**PFKP ATP-dependent 6-phosphofructokinase in Chlorocebus sabaeus**

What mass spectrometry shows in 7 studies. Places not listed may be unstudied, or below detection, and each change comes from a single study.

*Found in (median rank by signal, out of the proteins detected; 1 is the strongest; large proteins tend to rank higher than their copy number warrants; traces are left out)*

• Vero E6 cells (Chlorocebus sabaeus with Severe acute respiratory syndrome coronavirus 2) — no. 220 of 2900 (6 studies, 140 to 700)
• Vero E6 cells — no. 450 of 5100 (2 studies, 140 to 760)
• COS-7 cells — no. 900 of 7900 (1 study)